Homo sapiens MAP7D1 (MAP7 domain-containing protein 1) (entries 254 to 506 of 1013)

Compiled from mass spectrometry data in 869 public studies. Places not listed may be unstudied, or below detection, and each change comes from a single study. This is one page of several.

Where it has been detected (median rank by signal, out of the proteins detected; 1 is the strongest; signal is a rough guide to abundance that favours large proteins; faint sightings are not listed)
  dermal fibroblasts [#2200 of 5700 (9 studies, middle half 1300 to 2700)]
  HGEK-16 gingival keratinocytes (Homo sapiens with Aggregatibacter actinomycetemcomitans) [#1700 of 3300 (1 study)]
  microglia [#2500 of 7200 (1 study)]
  astrocytes (Homo sapiens with Human immunodeficiency virus 1 with Severe acute respiratory syndrome coronavirus 2) [#2200 of 5600 (1 study)]
  Hs 578T cells [#2200 of 5600 (2 studies, 1200 to 3200)]
  T cells [#2000 of 4800 (4 studies, 1600 to 2200)]
  bone marrow stromal stem cells [#1800 of 3700 (1 study)]
  HEK293A cells [#2000 of 4400 (1 study)]
  NCI-H929 cells [#2700 of 8500 (1 study)]
  skin organoid epidermis [#2500 of 7100 (1 study)]
  A549 cells (Homo sapiens with Influenza B virus) [#2200 of 5300 (1 study)]
  MIA PaCa-2 cells [#2300 of 6100 (9 studies, middle half 1300 to 2500)]
  melanoma tumor [#1600 of 2700 (1 study)]
  skeletal muscle [#2000 of 4400 (4 studies, 1900 to 2600)]
  NCI-H1975 cells [#2700 of 7900 (1 study)]
  epithelium overlying fibroblastic foci [#1500 of 2500 (1 study)]
  PLB-985 cells [#2300 of 5900 (1 study)]
  HGEK-16 gingival keratinocytes [#1700 of 3100 (1 study)]
  cancer-associated fibroblasts [#2500 of 6700 (2 studies, 1400 to 3500)]
  PSN1 cells [#2800 of 8900 (1 study)]
  stratum corneum [#1800 of 3500 (1 study)]
  CD3+ T cells [#1700 of 3100 (1 study)]
  HGEK-16 gingival keratinocytes (Homo sapiens with Aggregatibacter aphrophilus) [#1700 of 3300 (1 study)]
  BT40 cells [#2100 of 4600 (1 study)]
  lymphoma cell lines [#2900 of 9100 (1 study)]
  U251 cells [#2300 of 5400 (3 studies, 1300 to 2300)]
  right atrial appendage [#1900 of 3900 (1 study)]
  HFE145 cells [#1500 of 2400 (1 study)]
  KG-1 cells [#2400 of 6000 (1 study)]
  glioblastoma tumor [#1700 of 3100 (1 study)]
  brainstem [#2000 of 4000 (1 study)]
  Jurkat cells [#2600 of 6800 (11 studies, middle half 2200 to 3300)]
  MM.1S cells [#2400 of 5900 (7 studies, 2100 to 4100)]
  medulloblastoma [#2700 of 7700 (2 studies, 2400 to 3000)]
  HFF-1 cells (Homo sapiens with Human betaherpesvirus 5) [#2200 of 5100 (1 study)]
  SK-N-BE(2) cells [#2500 of 6600 (2 studies, 2000 to 3000)]
  NCI-H1568 cells [#2600 of 7200 (1 study)]
  bone marrow mesenchymal progenitor cells [#1800 of 3500 (1 study)]
  RS4;11 cells [#2400 of 5800 (1 study)]
  metastatic pancreatic ductal adenocarcinoma tumor [#2600 of 7000 (1 study)]
  OECM-1 cells [#2600 of 6700 (1 study)]
  JJN-3 cells [#2900 of 8400 (1 study)]
  U937 cells [#2400 of 5800 (5 studies, 2300 to 3800)]
  Calu-3 cells (Homo sapiens with Severe acute respiratory syndrome coronavirus 2) [#2700 of 7400 (3 studies, 2100 to 3600)]
  SD-1 cells [#2400 of 5700 (1 study)]
  iPSC-derived macrophages [#2100 of 4500 (4 studies, 1500 to 2300)]
  intrahepatic cholangiocarcinoma cell lines [#1600 of 2700 (1 study)]
  breast tumor [#2400 of 5800 (2 studies, 2200 to 2600)]
  A549 cells [#2600 of 6700 (22 studies, middle half 2200 to 3100)]
  acute myeloid leukemia cells [#2100 of 4300 (1 study)]
  QBI-293 cells [#2600 of 7000 (1 study)]
  interventricular septum [#2300 of 5400 (1 study)]
  A549 cells (Homo sapiens with Influenza A virus) [#2700 of 7100 (4 studies, 2100 to 4200)]
  macrophages [#2000 of 3900 (1 study)]
  A549-ACE2 cells [#2500 of 6000 (2 studies, 1700 to 3200)]
  iPSC-derived midbrain dopaminergic neurons [#2600 of 6800 (2 studies, 2600 to 2700)]
  NB1 cells [#2900 of 8300 (2 studies)]
  coronary artery smooth muscle cells [#1900 of 3600 (2 studies, 1600 to 2200)]
  conventional CD4+ T cells [#1800 of 3000 (1 study)]
  frontal lobe [#1800 of 3000 (1 study)]
  BxPC-3 cells [#1900 of 3400 (2 studies)]
  786-O cells [#1500 of 2200 (1 study)]
  diffuse intrinsic pontine glioma cells [#1600 of 2600 (1 study)]
  neutrophils [#2000 of 3900 (2 studies, 1600 to 2500)]
  H1688 cells [#1500 of 2200 (1 study)]
  mature monocyte-derived dendritic cells [#2000 of 3800 (1 study)]
  cultured adipocytes [#2500 of 6000 (1 study)]
  HPNE cells [#2300 of 4900 (1 study)]
  brain microvascular endothelial cells [#2300 of 4900 (5 studies, 1900 to 3200)]
  CD4+CCR6+ T cells [#2300 of 5000 (1 study)]
  H441 cells [#2900 of 7700 (2 studies, 2500 to 3300)]
  H4 cells [#2400 of 5100 (1 study)]
  naive T cells [#2400 of 5400 (1 study)]
  tumor interstitial fluid [#1600 of 2200 (1 study)]
  urothelial tumor cells [#2000 of 3700 (1 study)]
  A375R cells [#2500 of 5600 (1 study)]
  cortical plate [#1700 of 2600 (1 study)]
  urothelial tumoroids [#2000 of 3800 (1 study)]
  HAP1 cells [#2800 of 7200 (8 studies, middle half 2500 to 3700)]
  fibroblasts [#2700 of 6800 (5 studies, 1200 to 2900)]
  SEM cells [#3000 of 8100 (1 study)]
  iPSC-derived myoblasts [#2500 of 5700 (1 study)]
  placenta barrier model [#2800 of 7000 (1 study)]
  KURAMOCHI cells [#2400 of 5100 (1 study)]
  BeWo b30 cells [#1900 of 3400 (1 study)]
  ventricular zone [#1700 of 2600 (1 study)]
  neuroblastoma cells [#1700 of 2700 (2 studies, 1000 to 2500)]
  HPAC cells [#2600 of 6100 (1 study)]
  pancreatic neuroendocrine neoplasm [#2800 of 7000 (1 study)]
  endothelial colony forming cells [#3100 of 8300 (1 study)]
  T-REx-293 cells [#3200 of 8900 (1 study)]
  HL-60 cells [#2600 of 5800 (2 studies, 2400 to 2700)]
  HK-2 cells (Homo sapiens with Severe acute respiratory syndrome coronavirus 2) [#2200 of 4300 (1 study)]
  soleus muscle [#2300 of 4700 (2 studies, 2200 to 2400)]
  HEK293T cells [#2600 of 6000 (32 studies, middle half 2000 to 3200)]
  RH36 cells [#2200 of 4300 (1 study)]
  N/TERT-1 keratinocytes [#2800 of 6900 (1 study)]
  A2780 cells [#2900 of 7600 (2 studies, 1800 to 4100)]
  temporal cortex [#2400 of 4800 (2 studies, 1900 to 2800)]
  A549 cells (Homo sapiens with Severe acute respiratory syndrome coronavirus 2) [#2600 of 6000 (2 studies, 2300 to 3000)]
  MAST109 cells [#3200 of 8700 (1 study)]
  KG-1a cells [#2600 of 6000 (1 study)]
  NT2-D1 cells [#2400 of 4800 (1 study)]
  SUM159PT cells [#2600 of 5600 (5 studies, 750 to 3500)]
  regulatory T cells [#1900 of 3100 (1 study)]
  endothelial cells [#2300 of 4300 (1 study)]
  ERα-CALUX cells [#2400 of 4700 (1 study)]
  mesangial cells [#2900 of 6800 (1 study)]
  iPSC-derived cardiac cells [#2900 of 6800 (1 study)]
  adipose-derived stem cells [#1900 of 3100 (1 study)]
  pancreatic tumor [#3200 of 8200 (2 studies, 2600 to 3700)]
  skin [#2400 of 4700 (5 studies, 1500 to 2700)]
  Panc-1 cells [#2800 of 6600 (5 studies, 1300 to 4100)]
  cultured cancer cells [#3200 of 8300 (1 study)]
  tumor pericytes [#2600 of 5600 (1 study)]
  blastocyst [#2700 of 5800 (1 study)]
  gingival fibroblasts (Homo sapiens with Human alphaherpesvirus 1) [#2500 of 5200 (1 study)]
  CD8+ T cells [#1800 of 2600 (1 study)]
  MOLM-13 cells [#3100 of 7600 (2 studies, 2800 to 3400)]
  white matter [#2100 of 3600 (3 studies, 1000 to 2200)]
  cerebellum [#2200 of 3700 (4 studies, 1800 to 2700)]
  K562 cells [#2900 of 6500 (16 studies, middle half 2500 to 3200)]
  MV4-11 cells [#3000 of 7000 (4 studies, 2200 to 3900)]
  PC-3 cells [#3100 of 7600 (3 studies, 3100 to 3700)]
  SK-N-SH cells (Homo sapiens with Severe acute respiratory syndrome coronavirus 2) [#2400 of 4600 (1 study)]
  lung [#2500 of 4700 (3 studies, 1700 to 3200)]
  HMy2.C1R cells [#3100 of 7700 (1 study)]
  intermediate monocytes [#2300 of 4100 (1 study)]
  internal thoracic artery endothelial cells [#2000 of 3000 (1 study)]
  left ventricle myocardium [#1900 of 2800 (1 study)]
  iPSC-derived microglia [#3000 of 6700 (2 studies, 2100 to 3900)]
  pancreas [#2900 of 6400 (1 study)]
  OCI-AML5 cells [#2800 of 5900 (1 study)]
  mature monocyte-derived dendritic cells (Homo sapiens with human herpesvirus 1) [#2200 of 3800 (1 study)]
  HEK293 Flp-In cells [#3400 of 8400 (1 study)]
  memory T cells [#2700 of 5500 (1 study)]
  sensorimotor cortex [#2100 of 3200 (1 study)]
  NCI-H2030 cells [#2800 of 5600 (2 studies, 2500 to 3000)]
  RPMI 8226 cells [#2600 of 4900 (1 study)]
  granulosa cells [#2700 of 5200 (2 studies, 2300 to 3000)]
  colon cancer cells [#2900 of 6100 (1 study)]
  activated CD4+ T cells [#2200 of 3400 (1 study)]
  THP-1 macrophages [#2600 of 4900 (5 studies, 730 to 2900)]
  LP-1 cells [#3400 of 8100 (1 study)]
  THP-1 macrophages (Homo sapiens with Vaccinia virus) [#3200 of 7200 (1 study)]
  Burkitt lymphoma tumor [#2600 of 4900 (1 study)]
  EBC-1 cells [#3200 of 7100 (1 study)]
  stem cell-derived cerebral organoids [#2800 of 5600 (1 study)]
  HEK293 cells [#3200 of 7100 (32 studies, middle half 2500 to 3500)]
  A431 cells [#3400 of 8000 (2 studies, 2600 to 4100)]
  AsPC-1 cells [#3100 of 6700 (1 study)]
  HEL cells [#2800 of 5500 (1 study)]
  peripheral blood leukocytes [#2400 of 4100 (1 study)]
  Capan-2 cells [#2700 of 4900 (1 study)]
  iPSC-derived cardiomyocytes [#3000 of 6300 (4 studies, 2100 to 3300)]
  OPM-2 cells [#3400 of 8100 (1 study)]
  MCF10A cells [#3200 of 7200 (5 studies, 1500 to 3700)]
  myotubes [#2300 of 3700 (2 studies, 1600 to 3000)]
  Flp-In 293 cells [#3400 of 7700 (1 study)]
  NCI-H1650 cells [#2200 of 3300 (1 study)]
  monocyte-derived mature dendritic cells [#2400 of 3900 (1 study)]
  mammary xenograft tumor (Homo sapiens with Mus musculus) [#3500 of 8100 (1 study)]
  Mast97 cells [#3600 of 8700 (1 study)]
  Calu-3 cells [#3300 of 7400 (2 studies, 2700 to 4000)]
  CaOV3 cells [#2800 of 5000 (1 study)]
  ECRF24 cells [#2200 of 3300 (1 study)]
  IMR-90 cells [#3400 of 7500 (1 study)]
  AGS cells [#2800 of 5300 (3 studies, 2700 to 3100)]
  QH cells [#2300 of 3500 (1 study)]
  THP-1 cells [#3100 of 6100 (7 studies, 1200 to 4300)]
  liver metastasis [#3300 of 7000 (1 study)]
  mature monocyte-derived dendritic cells (Homo sapiens with human herpesvirus 2) [#2400 of 3800 (1 study)]
  DU145 cells [#3100 of 6200 (2 studies, 2600 to 3600)]
  SW620 cells [#3200 of 6800 (3 studies, 2800 to 4400)]
  induced pluripotent stem cells [#3500 of 7800 (11 studies, middle half 3200 to 3800)]
  Kasumi-1 cells [#3000 of 5900 (1 study)]
  middle temporal gyrus [#2300 of 3200 (1 study)]
  skeletal muscle myotubes [#2300 of 3400 (2 studies, 2200 to 2400)]
  TT cells [#3600 of 8100 (1 study)]
  induced regulatory T cells [#2400 of 3500 (1 study)]
  ACHN cells [#2300 of 3400 (1 study)]
  SCaBER cells [#2900 of 5400 (1 study)]
  Ramos cells [#3300 of 6800 (1 study)]
  kidney organoids [#2400 of 3500 (1 study)]
  blood neutrophils [#2700 of 4500 (3 studies, 2000 to 2800)]
  Hep3B2.1-7 cells [#3300 of 6600 (1 study)]
  SK-N-BE(2) cells (Homo sapiens with Human alphaherpesvirus 3) [#3000 of 5600 (1 study)]
  T47D cells [#3400 of 6900 (1 study)]
  A431/CCKBR cells [#2400 of 3500 (1 study)]
  patient-derived tumoroids [#3300 of 6600 (1 study)]
  temporal artery [#2600 of 4200 (1 study)]
  A375 cells [#3200 of 6100 (11 studies, middle half 2400 to 3500)]
  22Rv1 cells [#3500 of 7300 (1 study)]
  trophoblast stem cells [#3000 of 5200 (2 studies, 2000 to 3900)]
  gastric cancer cell lines [#3600 of 7500 (1 study)]
  Huh7 cells [#3500 of 7500 (8 studies, middle half 2800 to 4000)]
  2-cell embryo [#3200 of 6100 (1 study)]
  AML cells [#3200 of 6000 (3 studies, 3000 to 3900)]
  MCF7 and T47D cells [#3600 of 7400 (1 study)]
  breast [#3400 of 6600 (2 studies, 2100 to 4700)]
  tonsil [#2900 of 5000 (1 study)]
  HCT116 cells [#3400 of 6700 (16 studies, middle half 3000 to 3600)]
  SK-MEL-2 cells [#3400 of 6600 (1 study)]
  OVCAR-8 cells [#3300 of 6000 (1 study)]
  CuFi-5 cells [#2600 of 3700 (1 study)]
  Huh7 cells (Homo sapiens with MERS coronavirus) [#3500 of 6900 (1 study)]
  esophagus [#3200 of 5800 (3 studies, 610 to 3500)]
  MelJuSo cells [#3400 of 6700 (1 study)]
  monocyte-derived mature dendritic cells (Homo sapiens with Human alphaherpesvirus 2) [#2600 of 3900 (1 study)]
  HSMM-C3 cells [#2700 of 4100 (1 study)]
  MCF7 cells [#3500 of 6900 (13 studies, middle half 3000 to 4000)]
  melanoma [#3600 of 7300 (3 studies, 3000 to 4100)]
  myocardium [#3300 of 6000 (1 study)]
  C-28/I2 cells [#2600 of 3800 (1 study)]
  NCI-H292 cells [#3300 of 6000 (1 study)]
  SU.86.86 cells [#3800 of 7900 (1 study)]
  monocyte-derived mature dendritic cells (Homo sapiens with Human alphaherpesvirus 1) [#2700 of 3900 (1 study)]
  leukemic stem/progenitor cells [#3800 of 7800 (1 study)]
  HEL92.1.7 cells [#3300 of 5800 (1 study)]
  HT-29 cells [#4000 of 8300 (4 studies, 1900 to 6000)]
  293T cells [#3800 of 7600 (1 study)]
  carotid atherosclerotic plaque [#2900 of 4400 (1 study)]
  OCI-Ly1 cells [#3900 of 7900 (1 study)]
  293T cells (Homo sapiens with Severe acute respiratory syndrome coronavirus 2) [#3800 of 7600 (1 study)]
  peripheral blood mononuclear cells [#3500 of 6300 (3 studies, 2500 to 3700)]
  HCCLM3 cells [#3400 of 5800 (1 study)]
  LNCaP AI cells [#3600 of 6700 (1 study)]
  LS180 cells [#4600 of 11000 (1 study)]
  adrenal gland [#3700 of 6900 (2 studies, 3300 to 4000)]
  A549 cells (Homo sapiens with Human adenovirus C serotype 5) [#3300 of 5600 (1 study)]
  Caco-2 cells [#3800 of 7100 (2 studies, 3300 to 4200)]
  SW480 cells [#4000 of 7900 (5 studies, 2300 to 4200)]
  liver spheroids [#3500 of 5900 (1 study)]
  mobilized peripheral blood CD34+ cells [#4100 of 8300 (1 study)]
  HCT-15 cells [#3500 of 5900 (2 studies, 3300 to 3700)]
  OV81.2 cells [#3900 of 7200 (1 study)]
  lung tumor [#3500 of 5900 (2 studies, 3000 to 4000)]
  colorectal tumor [#4100 of 8000 (2 studies, 2500 to 5700)]
  OVSAHO cells [#3200 of 5000 (1 study)]
  induced hepatocytes [#3500 of 5900 (1 study)]
  CA1 region of hippocampus [#3400 of 5300 (1 study)]
  COR-L24 cells [#4300 of 8500 (1 study)]
  craniopharyngioma [#3400 of 5300 (1 study)]
  ovarian tumor [#4000 of 7300 (3 studies, 2400 to 4200)]
  pancreatic islets [#3200 of 4700 (3 studies, 2000 to 4100)]
  colon [#3200 of 4800 (3 studies, 1300 to 3300)]
  PEO1 cells [#3700 of 6300 (1 study)]
  LGG275 astrocytoma cells [#3400 of 5300 (1 study)]
  A549-ACE2 cells (Homo sapiens with Severe acute respiratory syndrome coronavirus 2) [#3500 of 5700 (3 studies, 1700 to 3500)]
  A549-hACE2 cells (Homo sapiens with Severe acute respiratory syndrome coronavirus 2) [#3900 of 6700 (1 study)]
  HPAF-II cells [#3300 of 4900 (1 study)]
  articular chondrocytes [#4000 of 7200 (1 study)]
  LM3 cells [#3400 of 5300 (1 study)]